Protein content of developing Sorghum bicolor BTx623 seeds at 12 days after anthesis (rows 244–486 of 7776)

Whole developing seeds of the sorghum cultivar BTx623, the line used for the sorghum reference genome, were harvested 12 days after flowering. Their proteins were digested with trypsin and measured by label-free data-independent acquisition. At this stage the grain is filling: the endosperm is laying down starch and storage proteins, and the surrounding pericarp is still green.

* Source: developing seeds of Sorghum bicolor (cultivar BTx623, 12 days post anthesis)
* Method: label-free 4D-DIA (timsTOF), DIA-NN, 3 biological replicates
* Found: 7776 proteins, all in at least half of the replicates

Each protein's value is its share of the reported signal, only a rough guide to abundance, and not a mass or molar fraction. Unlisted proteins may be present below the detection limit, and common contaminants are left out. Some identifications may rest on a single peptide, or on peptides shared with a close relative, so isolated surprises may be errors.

* SORBI_3003G280700 40S ribosomal protein S24 — 0.073%
* SORBI_3001G225700 60S ribosomal protein L23 — 0.073%
* SORBI_3002G350400 Tubulin alpha chain — 0.073%
* SORBI_3004G146000 Fructose-bisphosphate aldolase — 0.072%
* SORBI_3003G305700 glutathione transferase — 0.072%
* SORBI_3002G234200 Peroxidase — 0.071%
* SORBI_3007G106400 HTH cro/C1-type domain-containing protein — 0.071%
* SORBI_3009G160100 Delta-1-pyrroline-5-carboxylate synthase — 0.071%
* SORBI_3010G241000 33 kDa subunit of oxygen evolving system of photosystem II — 0.071%
* SORBI_3002G372400 Large ribosomal subunit protein uL15/eL18 domain-containing protein — 0.07%
* SORBI_3009G010150 Uncharacterized protein — 0.07%
* SORBI_3010G267400 Endoplasmin homolog — 0.07%
* SORBI_3001G129900 Glycosyltransferase — 0.07%
* SORBI_3003G218400 Cytochrome c oxidase subunit Vb — 0.07%
* SORBI_3008G031000 Non-specific lipid-transfer protein — 0.069%
* SORBI_3004G186500 Alpha/beta hydrolase fold-3 domain-containing protein — 0.069%
* SORBI_3003G402600 Small ubiquitin-related modifier — 0.069%
* SORBI_3006G235600 Fibronectin type III-like domain-containing protein — 0.069%
* SORBI_3002G338000 Chlorophyll a-b binding protein, chloroplastic — 0.068%
* SORBI_3001G178400 Lysine--tRNA ligase — 0.068%
* SORBI_3005G079300 Terpene synthase — 0.068%
* SORBI_3003G352300 Triosephosphate isomerase — 0.068%
* SORBI_3001G405500 pyruvate decarboxylase — 0.067%
* SORBI_3001G031900 Ras-related protein Rab11C — 0.067%
* SORBI_3009G213500 Nucleosome assembly protein 1 — 0.066%
* ALDH2a Mitochondrial aldehyde dehydrogenase — 0.066%
* SORBI_3003G436500 Ubiquitin-fold modifier 1 — 0.066%
* SORBI_3001G291800 Eukaryotic translation initiation factor 3 subunit B — 0.065%
* SORBI_3009G141800 Cytochrome c domain-containing protein — 0.065%
* SORBI_3008G190100 Acetyl-CoA C-acetyltransferase — 0.065%
* SORBI_3003G410500 Uncharacterized protein — 0.065%
* SORBI_3002G090500 Calreticulin — 0.065%
* SORBI_3001G040800 ADP-ribosylation factor — 0.064%
* SORBI_3002G124700 Uncharacterized protein — 0.064%
* SORBI_3003G062200 DOG1 domain-containing protein — 0.063%
* SORBI_3008G083400 argininosuccinate synthase — 0.063%
* SORBI_3002G362400 rRNA N-glycosylase — 0.063%
* SORBI_3001G236300 Uncharacterized protein — 0.063%
* SORBI_3007G197200 peptidylprolyl isomerase — 0.063%
* SORBI_3002G044000 Eukaryotic translation initiation factor 3 subunit I — 0.063%
* SORBI_3004G078600 Lipoxygenase — 0.063%
* SORBI_3003G038100 glutamine--tRNA ligase — 0.063%
* SORBI_3001G439600 26S proteasome non-ATPase regulatory subunit 4 homolog — 0.063%
* SORBI_3004G104700 Aspartate aminotransferase — 0.063%
* SORBI_3006G136400 MI domain-containing protein — 0.062%
* SORBI_3010G041600 Profilin — 0.062%
* SORBI_3010G156100 GDSL esterase/lipase — 0.062%
* SORBI_3009G183700 Phosphoglycerate kinase — 0.061%
* SORBI_3003G254300 Glutaredoxin-dependent peroxiredoxin — 0.061%
* SORBI_3003G239900 Ketol-acid reductoisomerase — 0.061%
* SORBI_3005G087000 Chlorophyll a-b binding protein, chloroplastic — 0.061%
* SORBI_3008G012400 2-isopropylmalate synthase — 0.061%
* SORBI_3005G184500 Alpha kafirin — 0.06%
* SORBI_3002G359900 G3BP-like protein — 0.06%
* SORBI_3004G130100 UBC core domain-containing protein — 0.06%
* Adh1 Alcohol dehydrogenase 1 — 0.06%
* psbB Photosystem II CP47 reaction center protein — 0.06%
* SORBI_3006G034500 Tr-type G domain-containing protein — 0.06%
* SORBI_3001G177000 Chlorophyll a-b binding protein, chloroplastic — 0.059%
* SORBI_3006G198800 Bet v I/Major latex protein domain-containing protein — 0.059%
* SORBI_3001G084100 UDP-glucose 6-dehydrogenase — 0.059%
* SORBI_3004G345800 acetyl-CoA C-acyltransferase — 0.059%
* SORBI_3004G329300 Cytosol aminopeptidase domain-containing protein — 0.058%
* SORBI_3007G112100 enoyl-[acyl-carrier-protein] reductase (NADH) — 0.058%
* SORBI_3001G016500 60S ribosomal protein L17 — 0.058%
* SORBI_3009G242300 60S acidic ribosomal protein P2A — 0.058%
* SORBI_3006G243400 D-3-phosphoglycerate dehydrogenase — 0.058%
* SORBI_3010G054200 Proteasome subunit alpha type — 0.058%
* SORBI_3005G168500 Histone H2A — 0.058%
* SORBI_3003G209000 Uncharacterized protein — 0.058%
* SORBI_3005G034000 DUF3700 domain-containing protein — 0.058%
* SORBI_3001G404100 S1 motif domain-containing protein — 0.058%
* SORBI_3003G155400 GTP-binding protein SAR1A — 0.058%
* SORBI_3001G228200 Chaperonin CPN60-2, mitochondrial — 0.058%
* SORBI_3001G329800 Allene oxide cyclase, chloroplastic — 0.057%
* SORBI_3004G103800 60S ribosomal protein L11 — 0.057%
* SORBI_3009G032600 Peroxidase — 0.057%
* SORBI_3002G352501 Subtilisin-like protease — 0.057%
* SORBI_3007G167800 dihydroxy-acid dehydratase — 0.057%
* SORBI_3001G469300 Cupin type-1 domain-containing protein — 0.056%
* SORBI_3001G071800 Glucose-6-phosphate isomerase — 0.056%
* SORBI_3004G193400 Photosystem II 5 kDa protein, chloroplastic — 0.056%
* SORBI_3006G143600 Caleosin — 0.056%
* SORBI_3009G212600 Aldehyde dehydrogenase domain-containing protein — 0.055%
* SORBI_3006G221200 60S ribosomal protein L27 — 0.055%
* SORBI_3003G189000 Uncharacterized protein — 0.055%
* SORBI_3003G376900 Pectinesterase — 0.054%
* SORBI_3001G081900 aspartate-semialdehyde dehydrogenase — 0.054%
* SORBI_3003G400800 peptidylprolyl isomerase — 0.054%
* SORBI_3002G415500 Large ribosomal subunit protein uL15/eL18 domain-containing protein — 0.054%
* SORBI_3002G330500 isopentenyl-diphosphate Delta-isomerase — 0.054%
* SORBI_3001G091801 40S ribosomal protein S27 — 0.054%
* SORBI_3010G182700 GTP-binding nuclear protein — 0.054%
* SORBI_3008G162000 Sulfurtransferase — 0.053%
* SORBI_3002G138700 C2 domain-containing protein — 0.053%
* SORBI_3009G175300 proline--tRNA ligase — 0.053%
* SORBI_3007G069700 RRM domain-containing protein — 0.053%
* SORBI_3004G337200 Enoyl reductase (ER) domain-containing protein — 0.053%
* SORBI_3009G137700 isopentenyl-diphosphate Delta-isomerase — 0.053%
* SORBI_3005G115600 6-phosphogluconate dehydrogenase, decarboxylating — 0.053%
* SORBI_3007G201800 Uncharacterized protein — 0.052%
* SORBI_3002G393400 Protein groES — 0.052%
* SORBI_3004G106900 phosphoenolpyruvate carboxylase — 0.052%
* SORBI_3006G186300 FAS1 domain-containing protein — 0.052%
* SORBI_3006G108600 Prohibitin — 0.052%
* SORBI_3004G349700 Fibrillarin — 0.052%
* SORBI_3004G356700 oligopeptidase A — 0.052%
* SORBI_3002G255100 60S ribosomal protein L32 — 0.051%
* SORBI_3009G016700 Glyceraldehyde-3-phosphate dehydrogenase — 0.051%
* SORBI_3009G115700 40S ribosomal protein S4 — 0.051%
* SORBI_3010G023900 Small ribosomal subunit protein uS10 domain-containing protein — 0.051%
* SORBI_3010G023700 transketolase — 0.051%
* SORBI_3010G073700 20 kDa chaperonin, chloroplastic — 0.051%
* SORBI_3006G052500 2-oxoglutarate dehydrogenase, mitochondrial — 0.051%
* SORBI_3003G096000 Fructose-bisphosphate aldolase — 0.05%
* Cyp Peptidyl-prolyl cis-trans isomerase — 0.05%
* SORBI_3002G072600 Cytochrome b-c1 complex subunit 7 — 0.05%
* SORBI_3010G060100 Fe2OG dioxygenase domain-containing protein — 0.05%
* SORBI_3005G186400 Patatin — 0.05%
* SORBI_3003G135400 Tubulin beta chain — 0.05%
* SORBI_3001G003100 RuBisCO large subunit-binding protein subunit alpha, chloroplastic — 0.05%
* SORBI_3010G020400 Phosphatase PP2A regulatory subunit A/Splicing factor 3B subunit 1-like HEAT repeat domain-containing protein — 0.05%
* SORBI_3001G193500 Heat shock 70 kDa protein, mitochondrial — 0.049%
* SORBI_3010G011200 RuBisCO large subunit-binding protein subunit beta, chloroplastic — 0.049%
* SORBI_3004G310300 Mitochondrial phosphate transporter — 0.049%
* SORBI_3002G028700 Succinate dehydrogenase [ubiquinone] flavoprotein subunit, mitochondrial — 0.049%
* SORBI_3003G087000 Uncharacterized protein — 0.049%
* SORBI_3002G039000 MD-2-related lipid-recognition domain-containing protein — 0.049%
* SORBI_3002G418400 Ubiquinol-cytochrome c reductase complex 6.7 kDa protein — 0.049%
* SORBI_3004G093600 Acetyltransferase component of pyruvate dehydrogenase complex — 0.049%
* SORBI_3009G101700 40S ribosomal protein S7 — 0.048%
* SORBI_3009G233400 60S ribosomal protein L18a — 0.048%
* SORBI_3004G238600 starch synthase — 0.048%
* SORBI_3004G218600 Succinate--CoA ligase [ADP-forming] subunit beta, mitochondrial — 0.048%
* SORBI_3002G272500 Probable 6-phosphogluconolactonase — 0.048%
* SORBI_3006G085300 RCC1-like domain-containing protein — 0.048%
* SORBI_3006G139100 Polyadenylate-binding protein — 0.048%
* SORBI_3001G418100 UDP-glucuronate decarboxylase — 0.048%
* SORBI_3006G080500 BHLH domain-containing protein — 0.048%
* SORBI_3004G188000 Histone H3 — 0.048%
* SORBI_3010G197200 Glutaredoxin-dependent peroxiredoxin — 0.048%
* SORBI_3003G186700 Ubiquitin carboxyl-terminal hydrolase — 0.047%
* SORBI_3001G113000 asparagine--tRNA ligase — 0.047%
* SORBI_3007G176800 Acyl carrier protein — 0.047%
* SORBI_3003G247100 Peptidase A1 domain-containing protein — 0.047%
* SORBI_3005G099000 GH18 domain-containing protein — 0.047%
* SORBI_3003G003000 Single-stranded DNA binding protein Ssb-like OB fold domain-containing protein — 0.046%
* SORBI_3006G242000 Oryzain alpha chain — 0.046%
* SORBI_3003G151600 S-adenosylmethionine synthase — 0.046%
* SORBI_3002G246700 Eukaryotic translation initiation factor 3 subunit C — 0.046%
* SORBI_3006G211000 Protein ECERIFERUM 26-like — 0.046%
* SORBI_3003G196800 Ribosomal protein L19 — 0.046%
* SORBI_3009G005900 Actin-1 — 0.046%
* SORBI_3001G458800 mitochondrial processing peptidase — 0.046%
* SORBI_3001G168600 Serpin domain-containing protein — 0.046%
* SORBI_3005G004500 Ferritin — 0.045%
* SORBI_3009G212400 Uncharacterized protein — 0.045%
* SORBI_3009G067000 Uncharacterized protein — 0.045%
* SORBI_3009G008900 Cytochrome b5 heme-binding domain-containing protein — 0.045%
* SORBI_3009G159400 UspA domain-containing protein — 0.045%
* SORBI_3006G213000 Small ribosomal subunit protein uS17 N-terminal domain-containing protein — 0.045%
* SORBI_3002G222200 protein disulfide-isomerase — 0.045%
* SORBI_3002G243200 Histidine kinase/HSP90-like ATPase domain-containing protein — 0.045%
* SORBI_3002G195700 Probable cinnamyl alcohol dehydrogenase — 0.045%
* SORBI_3001G094300 sulfate adenylyltransferase — 0.044%
* SORBI_3007G013400 Ribosome-recycling factor, chloroplastic — 0.044%
* SORBI_3002G345800 Phytocyanin domain-containing protein — 0.044%
* SORBI_3004G060500 Fiber protein Fb15 — 0.044%
* SORBI_3007G187100 Uncharacterized protein — 0.044%
* SORBI_3002G263100 2Fe-2S ferredoxin-type domain-containing protein — 0.044%
* SORBI_3006G132400 chitinase — 0.043%
* SORBI_3001G017100 Water stress and hypersensitive response domain-containing protein — 0.043%
* SORBI_3008G077800 GDSL esterase/lipase — 0.043%
* SORBI_3002G113800 spermidine synthase — 0.043%
* SORBI_3007G130800 Aldehyde dehydrogenase domain-containing protein — 0.043%
* SORBI_3002G280400 Acyl carrier protein — 0.043%
* SORBI_3009G216800 Farnesyl pyrophosphate synthase — 0.043%
* PFP-ALPHA Pyrophosphate--fructose 6-phosphate 1-phosphotransferase subunit alpha — 0.043%
* SORBI_3002G329500 Beta-amylase — 0.043%
* SORBI_3001G033300 Expansin — 0.043%
* SORBI_3003G355700 Bowman-Birk serine protease inhibitors family domain-containing protein — 0.043%
* SORBI_3006G050500 Isocitrate lyase — 0.043%
* SORBI_3002G364100 Small ribosomal subunit protein eS1 — 0.043%
* SORBI_3003G034900 Mitochondrial-processing peptidase subunit alpha — 0.042%
* SORBI_3003G306100 chorismate mutase — 0.042%
* SORBI_3004G045400 60S ribosomal protein L37a — 0.042%
* SORBI_3003G401400 RRM domain-containing protein — 0.042%
* SORBI_3003G248600 AAA+ ATPase domain-containing protein — 0.042%
* SORBI_3001G342600 protein-disulfide reductase — 0.042%
* SORBI_3003G208800 Peptidase A1 domain-containing protein — 0.042%
* SORBI_3001G380800 Cupin type-1 domain-containing protein — 0.042%
* SORBI_3008G064000 Bifunctional inhibitor/plant lipid transfer protein/seed storage helical domain-containing protein — 0.042%
* SORBI_3001G401700 Aminotransferase class I/classII large domain-containing protein — 0.041%
* SORBI_3010G277100 4-hydroxy-4-methyl-2-oxoglutarate aldolase — 0.041%
* SORBI_3002G341800 protein-synthesizing GTPase — 0.041%
* SORBI_3005G113300 Serine hydroxymethyltransferase — 0.041%
* SORBI_3001G512800 Aconitate hydratase — 0.041%
* SORBI_3003G233500 adenylate kinase — 0.041%
* SORBI_3010G009300 6-phosphogluconate dehydrogenase, decarboxylating — 0.041%
* SORBI_3004G344800 NAD-dependent epimerase/dehydratase domain-containing protein — 0.041%
* SORBI_3007G177000 L-ascorbate peroxidase — 0.041%
* SORBI_3003G370000 Photosystem II 22 kDa protein, chloroplastic — 0.041%
* SORBI_3001G046300 Small ribosomal subunit protein uS5 — 0.041%
* SORBI_3003G397900 Dolichyl-diphosphooligosaccharide--protein glycosyltransferase subunit 2 — 0.041%
* SORBI_3001G453700 Tubulin alpha chain — 0.041%
* PFP-BETA Pyrophosphate--fructose 6-phosphate 1-phosphotransferase subunit beta — 0.04%
* SORBI_3004G331700 aspartate transaminase — 0.04%
* SORBI_3010G081900 SCP2 domain-containing protein — 0.04%
* SORBI_3003G427600 HP domain-containing protein — 0.04%
* SORBI_3001G042800 Nudix hydrolase domain-containing protein — 0.04%
* SORBI_3007G024100 Uncharacterized protein — 0.04%
* SORBI_3001G485600 MORF/ORRM1/DAG-like MORF domain-containing protein — 0.04%
* SORBI_3003G241500 Isocitrate dehydrogenase [NADP] — 0.04%
* psbA Photosystem II protein D1 — 0.04%
* SORBI_3007G022500 Eukaryotic translation initiation factor 3 subunit G — 0.04%
* SORBI_3002G070600 Coatomer subunit gamma — 0.04%
* SORBI_3002G084300 Uncharacterized protein — 0.04%
* SORBI_3002G428200 AAA+ ATPase domain-containing protein — 0.04%
* SORBI_3003G443300 Cytochrome b5 heme-binding domain-containing protein — 0.04%
* SORBI_3001G089100 Beta-glucosidase — 0.04%
* SORBI_3004G331600 DNA replication licensing factor MCM5 — 0.04%
* SORBI_3002G101000 Prohibitin — 0.04%
* SORBI_3008G147900 adenine phosphoribosyltransferase — 0.04%
* SORBI_3003G179000 Dienelactone hydrolase domain-containing protein — 0.04%
* SORBI_3001G247600 NAD-dependent epimerase/dehydratase domain-containing protein — 0.039%
* SORBI_3009G056200 arginine--tRNA ligase — 0.039%
* SORBI_3006G247100 Plasma membrane ATPase — 0.039%
* SORBI_3001G101200 Uncharacterized protein — 0.039%
* SORBI_3001G265600 Aldose 1-epimerase — 0.039%
* SORBI_3003G355800 Bowman-Birk serine protease inhibitors family domain-containing protein — 0.039%
* SORBI_3004G190600 Uncharacterized protein — 0.039%
* SORBI_3005G004400 E1 ubiquitin-activating enzyme — 0.039%
* SORBI_3002G257400 Uncharacterized protein — 0.039%
* SORBI_3004G301700 STI1 domain-containing protein — 0.039%
* SORBI_3004G023900 Aconitase/3-isopropylmalate dehydratase large subunit alpha/beta/alpha domain-containing protein — 0.039%
* SORBI_3001G444500 Peroxidase — 0.039%
* SORBI_3007G159700 ATP synthase subunit d, mitochondrial — 0.039%
* SORBI_3009G257600 RNA helicase — 0.039%
* SORBI_3003G319700 NAD(P)H dehydrogenase (quinone) — 0.039%
* SORBI_3006G141600 Isocitrate dehydrogenase [NADP] — 0.039%
* SORBI_3010G108900 Ubiquitin receptor RAD23 — 0.038%
* SORBI_3001G305600 Branched-chain-amino-acid aminotransferase — 0.038%
* SORBI_3003G025200 60S ribosomal protein L11 — 0.038%